== Saccharomyces cerevisiae TIF3 – Eukaryotic translation initiation factor 4B [P34167] ==

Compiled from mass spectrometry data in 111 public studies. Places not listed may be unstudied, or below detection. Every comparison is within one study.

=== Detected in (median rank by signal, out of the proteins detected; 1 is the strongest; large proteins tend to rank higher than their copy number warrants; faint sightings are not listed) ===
- cultured cells — rank 280 of 2800 (96 studies, middle half 200 to 380)
- colonies — rank 320 of 2500 (1 study)
- meiotic cells — rank 550 of 2600 (1 study)

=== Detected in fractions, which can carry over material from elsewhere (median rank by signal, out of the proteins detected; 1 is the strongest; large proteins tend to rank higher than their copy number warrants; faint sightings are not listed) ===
- cultured cells, 78,000 g pellet — rank 120 of 2800 (1 study)
- cultured cells, 24,000 g pellet — rank 150 of 3400 (1 study)
- cultured cells, 12,000 g pellet — rank 190 of 3600 (1 study)
- cultured cells, cytosol — rank 180 of 2600 (1 study)
- cultured cells, insoluble fraction — rank 220 of 3000 (2 studies, 210 to 220)
- cultured cells, crude membranes — rank 260 of 3500 (1 study)
- cultured cells, soluble fraction — rank 210 of 2200 (4 studies, 180 to 280)
- cultured cells, 1,000 g pellet — rank 290 of 3900 (1 study)
- cultured cells, 6,000 g pellet — rank 300 of 4000 (1 study)
- cultured cells, pellet fraction (high molecular weight complexes) — rank 160 of 830 (1 study)
- cultured cells, 3,000 g pellet — rank 380 of 3900 (1 study)
- cultured cells, nucleus — rank 350 of 3400 (2 studies, 150 to 560)
- cultured cells, polysome fraction F4 — rank 210 of 810 (1 study)
- cultured cells, heavy polysome fraction F5 — rank 190 of 680 (1 study)
- cultured cells, polysome fraction F2 (disomes) — rank 240 of 920 (1 study)
- cultured cells, polysome fraction F3 — rank 230 of 840 (1 study)
- cultured cells, chromatin — rank 790 of 4300 (2 studies, 760 to 810)
- cultured cells, mitochondria — rank 780 of 3500 (2 studies, 680 to 880)

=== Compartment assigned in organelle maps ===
- cytosol — yeast cells

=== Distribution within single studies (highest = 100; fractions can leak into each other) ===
- fractions of cultured cells: whole 100, crude membranes 77, ER membranes, Rtn1 immunoisolation 16, carbonate-washed membranes 9
- fractions of cultured cells: 30 kDa filter retentate 100, 50 kDa filter retentate 64, 100 kDa filter retentate 21
- fractions of cultured cells: 78,000 g pellet 100, 24,000 g pellet 59, cytosol 57, 12,000 g pellet 40, down to 6,000 g pellet 27

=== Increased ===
- 37 °C vs 23 °C in wild type [mitochondria isolated from Saccharomyces cerevisiae YPH499 cells]: 1.7× (n=4)

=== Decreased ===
- tunicamycin (4 h) vs untreated [wild-type Saccharomyces cerevisiae cells grown in SCD medium]: 1.7× (n=4)
- rpn4 deletion vs wild type, both untreated [wild-type Saccharomyces cerevisiae cells grown in SCD medium]: 1.5× (n=4)
- replicatively aged vs young cells, both under caloric restriction [whole-cell extracts of Saccharomyces cerevisiae cells sorted by replicative age]: 2.9× (n=3)
- 37 °C for 60 min vs 25 °C, Hsf1-depleted Msn2/4-deleted cells [Saccharomyces cerevisiae cells]: 1.5× (n=3)

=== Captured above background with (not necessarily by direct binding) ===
- eGFP-Atg8 pull-down (wild-type Ede1) vs untagged control [anti-GFP pull-downs from rapamycin-treated Saccharomyces cerevisiae cells]: 5.8× (n=4)
- eGFP-Atg8 pull-down (Ede1 AIM mutant) vs untagged control [anti-GFP pull-downs from rapamycin-treated Saccharomyces cerevisiae cells]: 6× (n=4)
- eGFP-Atg8 pull-down vs untagged control [anti-GFP pull-downs from rapamycin-treated Saccharomyces cerevisiae cells]: 19× (n=4)
- TurboID-V5-Rts3 vs TurboID-V5-Envy [streptavidin pull-downs from biotin-labelled Saccharomyces cerevisiae cells treated with rapamycin (200 ng/ml, 30 min)]: 2.1× (n=3)

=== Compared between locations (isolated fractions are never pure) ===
- Elo3-isolated ER membranes vs whole cell lysate [Saccharomyces cerevisiae cells expressing Elo3 bait grown in SCD complete medium]: 9.7× lower (n=3)
- Rtn1-isolated ER membranes vs whole cell lysate [Saccharomyces cerevisiae cells expressing Rtn1 bait grown in SCD complete medium]: 8.2× lower (n=3)

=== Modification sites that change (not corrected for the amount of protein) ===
- S242 phosphorylation (P34167): nitrogen starvation vs exponential growth, wild type [Saccharomyces cerevisiae wild-type cells grown in synthetic dextrose complete medium]: 1.7× higher (n=6)
- S248 phosphorylation (P34167): starvation vs exponential growth [Saccharomyces cerevisiae BY4741 cells]: 2.6× higher (n=2)
- S300 phosphorylation (P34167): nitrogen starvation vs exponential growth, wild type [Saccharomyces cerevisiae wild-type cells grown in synthetic dextrose complete medium]: 3.5× higher (n=6)
- S300 phosphorylation (P34167): starvation vs exponential growth [Saccharomyces cerevisiae BY4741 cells]: 5.5× higher (n=2)
- S364 phosphorylation (P34167): nocodazole mitotic arrest (90 min) vs early S-phase (30 min) after release from G1 [W303 Saccharomyces cerevisiae cells synchronized in G1 with alpha factor and released]: 1.6× lower (n=3)
- S364 phosphorylation (P34167): nitrogen starvation vs exponential growth, wild type [Saccharomyces cerevisiae wild-type cells grown in synthetic dextrose complete medium]: 8.2× higher (n=6)
- S380 phosphorylation (P34167): rapamycin for 1 h vs untreated, in npr1 deletion cells [Saccharomyces cerevisiae cells grown in synthetic dextrose complete medium]: 3.1× higher (n=3)
- S380 phosphorylation (P34167): nitrogen starvation vs exponential growth, wild type [Saccharomyces cerevisiae wild-type cells grown in synthetic dextrose complete medium]: 2.6× higher (n=6)
- S65 phosphorylation (P34167): rim15 deletion vs wild type, both treated with rapamycin for 1 h [Saccharomyces cerevisiae cells grown in synthetic dextrose complete medium]: 2× higher (n=3)
- S65 phosphorylation (P34167): nitrogen starvation vs exponential growth, wild type [Saccharomyces cerevisiae wild-type cells grown in synthetic dextrose complete medium]: 3.2× higher (n=6)
- S71 phosphorylation (P34167): 8 days of starvation vs exponential growth, both untreated [Saccharomyces cerevisiae cells grown in SD medium]: 2.9× lower (n=3)
- S71 phosphorylation (P34167): nitrogen starvation vs exponential growth, wild type [Saccharomyces cerevisiae wild-type cells grown in synthetic dextrose complete medium]: 2× higher (n=6)
- S86 phosphorylation (P34167): nocodazole mitotic arrest (90 min) vs early S-phase (30 min) after release from G1 [W303 Saccharomyces cerevisiae cells synchronized in G1 with alpha factor and released]: 1.3× lower (n=3)
- S86 phosphorylation (P34167): nitrogen starvation vs exponential growth, wild type [Saccharomyces cerevisiae wild-type cells grown in synthetic dextrose complete medium]: 2.2× higher (n=6)
- S87 phosphorylation (P34167): nitrogen starvation vs exponential growth, wild type [Saccharomyces cerevisiae wild-type cells grown in synthetic dextrose complete medium]: 2.4× higher (n=6)
- T356 phosphorylation (P34167): nitrogen starvation vs exponential growth, wild type [Saccharomyces cerevisiae wild-type cells grown in synthetic dextrose complete medium]: 2.4× higher (n=6)
- T366 phosphorylation (P34167): nitrogen starvation vs exponential growth, wild type [Saccharomyces cerevisiae wild-type cells grown in synthetic dextrose complete medium]: 7.5× higher (n=6)
- T47 phosphorylation (P34167): nitrogen starvation vs exponential growth, wild type [Saccharomyces cerevisiae wild-type cells grown in synthetic dextrose complete medium]: 1.9× lower (n=6)